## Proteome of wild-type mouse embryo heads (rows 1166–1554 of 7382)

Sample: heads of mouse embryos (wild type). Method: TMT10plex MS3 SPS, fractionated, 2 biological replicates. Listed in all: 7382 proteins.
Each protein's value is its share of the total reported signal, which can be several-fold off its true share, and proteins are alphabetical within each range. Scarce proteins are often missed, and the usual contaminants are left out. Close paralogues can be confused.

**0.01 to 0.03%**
gene	description
Aacs	Acetoacetyl-CoA synthetase
Aak1	AP2-associated protein kinase 1
Abat	4-aminobutyrate aminotransferase, mitochondrial
Abcd3	ATP-binding cassette sub-family D member 3
Abcf3	ATP-binding cassette sub-family F member 3
Acaa2	3-ketoacyl-CoA thiolase, mitochondrial
Acadvl	Very long-chain specific acyl-CoA dehydrogenase, mitochondrial
Actl6a	Actin-like protein 6A
Actr10	Actin-related protein 10
Add2	Beta-adducin
Adk	Adenosine kinase
Afg3l2	Mitochondrial inner membrane m-AAA protease component AFG3L2
Agk	Acylglycerol kinase, mitochondrial
Ak2	Adenylate kinase 2, mitochondrial
Aldh1a1	Aldehyde dehydrogenase 1A1
Alg2	Alpha-1,3/1,6-mannosyltransferase ALG2
Anapc2	Anaphase-promoting complex subunit 2
Anapc4	Anaphase-promoting complex subunit 4
Ankle2	Ankyrin repeat and LEM domain-containing protein 2
Ap1m1	AP-1 complex subunit mu-1
Apaf1	Apoptotic protease-activating factor 1
Apeh	Acylamino-acid-releasing enzyme
App	Amyloid-beta precursor protein
Arfgef1	Brefeldin A-inhibited guanine nucleotide-exchange protein 1
Arglu1	Arginine and glutamate-rich protein 1
Arhgdia	Rho GDP-dissociation inhibitor 1
Arhgef1	Rho guanine nucleotide exchange factor 1
Arhgef12	Rho guanine nucleotide exchange factor 12
Arid2	AT-rich interactive domain-containing protein 2
Arl3	ADP-ribosylation factor-like protein 3
Armc10	Armadillo repeat-containing protein 10
Arpc1a	Actin-related protein 2/3 complex subunit 1A
Arvcf	Splicing regulator ARVCF
Ash2l	Set1/Ash2 histone methyltransferase complex subunit ASH2
Asns	Asparagine synthetase [glutamine-hydrolyzing]
Atat1	Alpha-tubulin N-acetyltransferase 1
Atl3	Atlastin-3
Atp1a3	Sodium/potassium-transporting ATPase subunit alpha-3
Atp6v1e1	V-type proton ATPase subunit E 1
Atp6v1h	V-type proton ATPase subunit H
Brd3	Bromodomain-containing protein 3
Ca2	Carbonic anhydrase 2
Cadps	Calcium-dependent secretion activator 1
Carm1	Histone-arginine methyltransferase CARM1
Cask	Peripheral plasma membrane protein CASK
Casp6	Caspase-6
Ccdc6	Coiled-coil domain-containing protein 6
Cdc37	Hsp90 co-chaperone Cdc37
Cdh11	Cadherin-11
Cdk1	Cyclin-dependent kinase 1
Cdk2	Cyclin-dependent kinase 2
Cfb	Complement factor B
Chd8	Chromodomain-helicase-DNA-binding protein 8
Cherp	Calcium homeostasis endoplasmic reticulum protein
Ciapin1	Anamorsin
Cip2a	Protein CIP2A
Clint1	Clathrin interactor 1
Clpx	ATP-dependent clpX-like chaperone, mitochondrial
Cluh	Clustered mitochondria protein homolog
Cmas	N-acylneuraminate cytidylyltransferase
Cmtr1	Cap-specific mRNA (nucleoside-2'-O-)-methyltransferase 1
Cntn2	Contactin-2
Cog4	Conserved oligomeric Golgi complex subunit 4
Col2a1	Collagen alpha-1(II) chain
Cope	Coatomer subunit epsilon
Coro1b	Coronin-1B
Cotl1	Coactosin-like protein
Cpsf3	Cleavage and polyadenylation specificity factor subunit 3
Cpsf6	Cleavage and polyadenylation specificity factor subunit 6
Crocc	Rootletin
Cryz	Quinone oxidoreductase
Ctdp1	RNA polymerase II subunit A C-terminal domain phosphatase
Ctsd	Cathepsin D
Cttnbp2nl	CTTNBP2 N-terminal-like protein
Cxadr	Coxsackievirus and adenovirus receptor homolog
Cyfip1	Cytoplasmic FMR1-interacting protein 1
Dclk2	Serine/threonine-protein kinase DCLK2
Dcps	m7GpppX diphosphatase
Dctn4	Dynactin subunit 4
Ddx39a	ATP-dependent RNA helicase DDX39A
Ddx41	Probable ATP-dependent RNA helicase DDX41
Ddx50	ATP-dependent RNA helicase DDX50
Decr1	2,4-dienoyl-CoA reductase [(3E)-enoyl-CoA-producing], mitochondrial
Denr	Density-regulated protein
Dhrs1	Dehydrogenase/reductase SDR family member 1
Dhx8	ATP-dependent RNA helicase DHX8
Dlat	Dihydrolipoyllysine-residue acetyltransferase component of pyruvate dehydrogenase complex, mitochondrial
Dlg1	Disks large homolog 1
Dlgap4	Disks large-associated protein 4
Dnajc10	DnaJ homolog subfamily C member 10
Dnajc2	DnaJ homolog subfamily C member 2
Dnajc3	DnaJ homolog subfamily C member 3
Dnm1	Dynamin-1
Dnpep	Aspartyl aminopeptidase
Echs1	Enoyl-CoA hydratase, mitochondrial
Ehmt1	Histone-lysine N-methyltransferase EHMT1
Eif3j2	Eukaryotic translation initiation factor 3 subunit J-B
Eif3k	Eukaryotic translation initiation factor 3 subunit K
Elac2	Zinc phosphodiesterase ELAC protein 2
Elavl1	ELAV-like protein 1
Eloa	Elongin-A
Elp3	Elongator complex protein 3
Emc8	ER membrane protein complex subunit 8
Ephb2	Ephrin type-B receptor 2
Ercc6l	DNA excision repair protein ERCC-6-like
Erlin2	Erlin-2
Erp44	Endoplasmic reticulum resident protein 44
Exosc10	Exosome complex component 10
Faf2	FAS-associated factor 2
FAM120A	Constitutive coactivator of PPAR-gamma-like protein 1
Farsa	Phenylalanine--tRNA ligase alpha subunit
Fbln1	Fibulin-1
Fgb	Fibrinogen beta chain
Fgg	Fibrinogen gamma chain
Fkbp10	Peptidyl-prolyl cis-trans isomerase FKBP10
Fkbp5	Peptidyl-prolyl cis-trans isomerase FKBP5
Fkbp8	Peptidyl-prolyl cis-trans isomerase FKBP8
Flii	Protein flightless-1 homolog
Fmnl2	Formin-like protein 2
Fxr1	RNA-binding protein FXR1
Galnt2	Polypeptide N-acetylgalactosaminyltransferase 2
Gapvd1	GTPase-activating protein and VPS9 domain-containing protein 1
Get3	ATPase GET3
Git1	ARF GTPase-activating protein GIT1
Glmn	Glomulin
Gls	Glutaminase kidney isoform, mitochondrial
Gnao1	Guanine nucleotide-binding protein G(o) subunit alpha
Gnas	Guanine nucleotide-binding protein G(s) subunit alpha isoforms short
Golga2	Golgin subfamily A member 2
Gpd2	Glycerol-3-phosphate dehydrogenase, mitochondrial
Gphn	Gephyrin
Gps1	COP9 signalosome complex subunit 1
Gpsm1	G-protein-signaling modulator 1
Gripap1	GRIP1-associated protein 1
Grpel1	GrpE protein homolog 1, mitochondrial
Gsk3b	Glycogen synthase kinase-3 beta
H1-5	Histone H1.5
Hadh	Hydroxyacyl-coenzyme A dehydrogenase, mitochondrial
Hat1	Histone acetyltransferase type B catalytic subunit
Hbs1l	HBS1-like protein
Hdac2	Histone deacetylase 2
Hdac6	Protein deacetylase HDAC6
Hdgfl2	Hepatoma-derived growth factor-related protein 2
Heatr5b	HEAT repeat-containing protein 5B
Heatr6	HEAT repeat-containing protein 6
Hells	Lymphocyte-specific helicase
Herc2	E3 ubiquitin-protein ligase HERC2
Herc4	Probable E3 ubiquitin-protein ligase HERC4
Hpf1	Histone PARylation factor 1
Hprt1	Hypoxanthine-guanine phosphoribosyltransferase
Hsd17b10	3-hydroxyacyl-CoA dehydrogenase type-2
Hspa12a	Heat shock 70 kDa protein 12A
Hspa13	Heat shock 70 kDa protein 13
Hspa1a	Heat shock 70 kDa protein 1A
Iars2	Isoleucine--tRNA ligase, mitochondrial
Idi1	Isopentenyl-diphosphate Delta-isomerase 1
Ilk	Scaffold protein ILK
Impa1	Inositol monophosphatase 1
Ipo11	Importin-11
Isoc1	Isochorismatase domain-containing protein 1
Ivd	Isovaleryl-CoA dehydrogenase, mitochondrial
Jpt2	Jupiter microtubule associated homolog 2
Kctd12	BTB/POZ domain-containing protein KCTD12
Kdm5c	Lysine-specific demethylase 5C
Khdrbs1	KH domain-containing, RNA-binding, signal transduction-associated protein 1
Klhdc4	Kelch domain-containing protein 4
Las1l	Ribosomal biogenesis protein LAS1L
Lims1	LIM and senescent cell antigen-like-containing domain protein 1
Lrrc47	Leucine-rich repeat-containing protein 47
Magohb	Protein mago nashi homolog 2
Map2k1	Dual specificity mitogen-activated protein kinase kinase 1
Map2k2	Dual specificity mitogen-activated protein kinase kinase 2
Mapre2	Microtubule-associated protein RP/EB family member 2
Mat2a	S-adenosylmethionine synthase isoform type-2
Mdc1	Mediator of DNA damage checkpoint protein 1
Mettl13	eEF1A lysine and N-terminal methyltransferase
Mme	Neprilysin
Mms19	MMS19 nucleotide excision repair protein homolog
Mphosph10	U3 small nucleolar ribonucleoprotein protein MPP10
Mpi	Mannose-6-phosphate isomerase
Mprip	Myosin phosphatase Rho-interacting protein
Mrc1	Macrophage mannose receptor 1
Mrc2	C-type mannose receptor 2
Msi1	RNA-binding protein Musashi homolog 1
Msto1	Protein misato homolog 1
Mtcl3	Microtubule cross-linking factor 3
Mtpn	Myotrophin
Myh7	Myosin-7
Myof	Myoferlin
Naa25	N-alpha-acetyltransferase 25, NatB auxiliary subunit
Ncapd3	Condensin-2 complex subunit D3
Ndufa10	NADH dehydrogenase [ubiquinone] 1 alpha subcomplex subunit 10, mitochondrial
Ndufv2	NADH dehydrogenase [ubiquinone] flavoprotein 2, mitochondrial
Nelfa	Negative elongation factor A
Nelfb	Negative elongation factor B
Nemf	Ribosome quality control complex subunit NEMF
Nf1	Neurofibromin
Nid2	Nidogen-2
Nisch	Nischarin
Nln	Neurolysin, mitochondrial
Noc3l	Nucleolar complex protein 3 homolog
Nt5c2	Cytosolic purine 5'-nucleotidase
Nudcd3	NudC domain-containing protein 3
Nudt21	Cleavage and polyadenylation specificity factor subunit 5
Nup62	Nuclear pore glycoprotein p62
Nxn	Nucleoredoxin
Oat	Ornithine aminotransferase, mitochondrial
Obsl1	Obscurin-like protein 1
Osbpl8	Oxysterol-binding protein-related protein 8
Oxsr1	Serine/threonine-protein kinase OSR1
Pafah1b2	Platelet-activating factor acetylhydrolase IB subunit alpha2
Palm	Paralemmin-1
Pcca	Propionyl-CoA carboxylase alpha chain, mitochondrial
Pcmt1	Protein-L-isoaspartate(D-aspartate) O-methyltransferase
Pdap1	28 kDa heat- and acid-stable phosphoprotein
Pdcl3	Phosducin-like protein 3
Pdha1	Pyruvate dehydrogenase E1 component subunit alpha, somatic form, mitochondrial
Pelp1	Proline-, glutamic acid- and leucine-rich protein 1
Pex19	Peroxisomal biogenesis factor 19
Pfdn5	Prefoldin subunit 5
Pfdn6	Prefoldin subunit 6
Pfn2	Profilin-2
Pgls	6-phosphogluconolactonase
Pgm2	Phosphopentomutase
Phactr4	Phosphatase and actin regulator 4
Pi4ka	Phosphatidylinositol 4-kinase alpha
Pik3r4	Phosphoinositide 3-kinase regulatory subunit 4
Pitpna	Phosphatidylinositol transfer protein alpha isoform
Pitpnb	Phosphatidylinositol transfer protein beta isoform
Pkn2	Serine/threonine-protein kinase N2
Plcb3	1-phosphatidylinositol 4,5-bisphosphate phosphodiesterase beta-3
Plrg1	Pleiotropic regulator 1
Pnpt1	Polyribonucleotide nucleotidyltransferase 1, mitochondrial
Pofut2	GDP-fucose protein O-fucosyltransferase 2
Polr1a	DNA-directed RNA polymerase I subunit RPA1
Pom121	Nuclear envelope pore membrane protein POM 121
Ppp3r1	Calcineurin subunit B type 1
Ppp4r3a	Serine/threonine-protein phosphatase 4 regulatory subunit 3A
Ppp5c	Serine/threonine-protein phosphatase 5
Ppwd1	Peptidylprolyl isomerase domain and WD repeat-containing protein 1
Prepl	Prolyl endopeptidase-like
Prkar1a	cAMP-dependent protein kinase type I-alpha regulatory subunit
Prkcd	Protein kinase C delta type
Prkdc	DNA-dependent protein kinase catalytic subunit
Prpf4	U4/U6 small nuclear ribonucleoprotein Prp4
Prph	Peripherin
Prrc1	Protein PRRC1
Prune1	Exopolyphosphatase PRUNE1
Psma2	Proteasome subunit alpha type-2
Psmb7	Proteasome subunit beta type-7
Psmd7	26S proteasome non-ATPase regulatory subunit 7
Psme2	Proteasome activator complex subunit 2
Ptges3	Prostaglandin E synthase 3
Ptpn1	Tyrosine-protein phosphatase non-receptor type 1
Ptpn23	Tyrosine-protein phosphatase non-receptor type 23
Ptprf	Receptor-type tyrosine-protein phosphatase F
Ptprs	Receptor-type tyrosine-protein phosphatase S
Pum3	Pumilio homolog 3
Pus10	tRNA pseudouridine synthase Pus10
Qdpr	Dihydropteridine reductase
Qki	KH domain-containing RNA-binding protein QKI
Rab10	Ras-related protein Rab-10
Rab14	Ras-related protein Rab-14
Rab35	Ras-related protein Rab-35
Rad23b	UV excision repair protein RAD23 homolog B
Ranbp3	Ran-binding protein 3
Rbm12	RNA-binding protein 12
Rbm15	RNA-binding protein 15
Rbm17	Splicing factor 45
Rbp1	Retinol-binding protein 1
Rcc1	Regulator of chromosome condensation
Rfc1	Replication factor C subunit 1
Rfc2	Replication factor C subunit 2
Rpl11	Large ribosomal subunit protein uL5
Rpl14	Large ribosomal subunit protein eL14
Rpl18	Large ribosomal subunit protein eL18
Rpl19	Large ribosomal subunit protein eL19
Rpl22	Large ribosomal subunit protein eL22
Rpl26	Large ribosomal subunit protein uL24
Rplp1	Large ribosomal subunit protein P1
Rprd2	Regulation of nuclear pre-mRNA domain-containing protein 2
Rps12	Small ribosomal subunit protein eS12
Rps20	Small ribosomal subunit protein uS10
Rps25	Small ribosomal subunit protein eS25
Sacm1l	Phosphatidylinositol-3-phosphatase SAC1
Safb2	Scaffold attachment factor B2
Samm50	Sorting and assembly machinery component 50 homolog
Sarm1	NAD(+) hydrolase SARM1
Sarnp	SAP domain-containing ribonucleoprotein
Sbds	Ribosome maturation protein SBDS
Scaf8	SR-related and CTD-associated factor 8
Scyl2	SCY1-like protein 2
Sdhb	Succinate dehydrogenase [ubiquinone] iron-sulfur subunit, mitochondrial
Sec13	Protein SEC13 homolog
Sec22b	Vesicle-trafficking protein SEC22b
Sec63	Translocation protein SEC63 homolog
Sephs1	Selenide, water dikinase 1
Septin5	Septin-5
Serpina6	Corticosteroid-binding globulin
Serpinb6	Serpin B6
Serpinf1	Pigment epithelium-derived factor
Setd2	Histone-lysine N-methyltransferase SETD2
Sh3gl1	Endophilin-A2
Shmt2	Serine hydroxymethyltransferase, mitochondrial
Skic8	Superkiller complex protein 8
Slc12a2	Solute carrier family 12 member 2
Slc25a12	Electrogenic aspartate/glutamate antiporter SLC25A12, mitochondrial
Slc25a5	ADP/ATP translocase 2
Smarcb1	SWI/SNF-related matrix-associated actin-dependent regulator of chromatin subfamily B member 1
Smarce1	SWI/SNF-related matrix-associated actin-dependent regulator of chromatin subfamily E member 1
Snap47	Synaptosomal-associated protein 47
Snap91	Clathrin coat assembly protein AP180
Snrnp40	U5 small nuclear ribonucleoprotein 40 kDa protein
Snrpa	U1 small nuclear ribonucleoprotein A
Snrpd2	Small nuclear ribonucleoprotein Sm D2
Snrpd3	Small nuclear ribonucleoprotein Sm D3
Snx12	Sorting nexin-12
Sod2	Superoxide dismutase [Mn], mitochondrial
Spart	Spartin
Spen	Msx2-interacting protein
Srgap2	SLIT-ROBO Rho GTPase-activating protein 2
Srgap3	SLIT-ROBO Rho GTPase-activating protein 3
Srsf4	Serine/arginine-rich splicing factor 4
Srsf6	Serine/arginine-rich splicing factor 6
Stag2	Cohesin subunit SA-2
Stam2	Signal transducing adapter molecule 2
Stau1	Double-stranded RNA-binding protein Staufen homolog 1
Stk39	STE20/SPS1-related proline-alanine-rich protein kinase
Strap	Serine-threonine kinase receptor-associated protein
Stt3a	Dolichyl-diphosphooligosaccharide--protein glycosyltransferase subunit STT3A
Sun2	SUN domain-containing protein 2
Tbc1d15	TBC1 domain family member 15
Tcea1	Transcription elongation factor A protein 1
Tex10	Testis-expressed protein 10
Tfip11	Tuftelin-interacting protein 11
Tjp2	Tight junction protein 2
Tmod3	Tropomodulin-3
Tmx3	Protein disulfide-isomerase TMX3
Tns3	Tensin-3
Tpm1	Tropomyosin alpha-1 chain
Tpm2	Tropomyosin beta chain
Tppp3	Tubulin polymerization-promoting protein family member 3
Tpt1	Translationally-controlled tumor protein
Trim2	Tripartite motif-containing protein 2
Trmt2a	tRNA (uracil-5-)-methyltransferase homolog A
Tsnax	Translin-associated protein X
Ttn	Titin
Tubb4a	Tubulin beta-4A chain
Tubgcp2	Gamma-tubulin complex component 2
Txndc5	Thioredoxin domain-containing protein 5
Uba3	NEDD8-activating enzyme E1 catalytic subunit
Ubap2	Ubiquitin-associated protein 2
Ube2i	SUMO-conjugating enzyme UBC9
Ube2k	Ubiquitin-conjugating enzyme E2 K
Ube2m	NEDD8-conjugating enzyme Ubc12
Ubqln2	Ubiquilin-2
Ufl1	E3 UFM1-protein ligase 1
Uhrf1	E3 ubiquitin-protein ligase UHRF1
Unc45a	Protein unc-45 homolog A
Upf2	Regulator of nonsense transcripts 2
Urb1	Nucleolar pre-ribosomal-associated protein 1
Usp10	Ubiquitin carboxyl-terminal hydrolase 10
Usp11	Ubiquitin carboxyl-terminal hydrolase 11
Usp19	Ubiquitin carboxyl-terminal hydrolase 19
Usp34	Ubiquitin carboxyl-terminal hydrolase 34
Usp39	Ubiquitin carboxyl-terminal hydrolase 39
Utp6	U3 small nucleolar RNA-associated protein 6 homolog
Vapb	Vesicle-associated membrane protein-associated protein B
Vat1	Synaptic vesicle membrane protein VAT-1 homolog
Vcpip1	Deubiquitinating protein VCPIP1
Vdac3	Non-selective voltage-gated ion channel VDAC3
Vps29	Vacuolar protein sorting-associated protein 29
Vps33b	Vacuolar protein sorting-associated protein 33B
Washc5	WASH complex subunit 5
Wdr18	WD repeat-containing protein 18
Wdr3	WD repeat-containing protein 3
Wdr43	WD repeat-containing protein 43
Wdr7	WD repeat-containing protein 7
Wdr82	WD repeat-containing protein 82
Wtap	Pre-mRNA-splicing regulator WTAP
Xpo4	Exportin-4
Ykt6	Synaptobrevin homolog YKT6
Ylpm1	YLP motif-containing protein 1
Yme1l1	ATP-dependent zinc metalloprotease YME1L1
Zc2hc1a	Zinc finger C2HC domain-containing protein 1A
Zc3h18	Zinc finger CCCH domain-containing protein 18
Zmym2	Zinc finger MYM-type protein 2
Znf532	Zinc finger protein 532
Zyx	Zyxin